# Sus scrofa GID8 – GID complex subunit 8 homolog [A0A287BNZ0]

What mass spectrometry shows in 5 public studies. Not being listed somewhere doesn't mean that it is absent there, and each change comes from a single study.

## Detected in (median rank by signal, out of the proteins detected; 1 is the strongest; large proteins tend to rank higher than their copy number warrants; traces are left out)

endometrium — rank 2600 of 5100 (1 study)
granulosa cells — rank 2200 of 3100 (1 study)
anterior pituitary cells — rank 3400 of 6400 (1 study)
longissimus dorsi muscle — rank 3200 of 5100 (1 study)
pancreatic ductal organoids — rank 4300 of 8300 (1 study)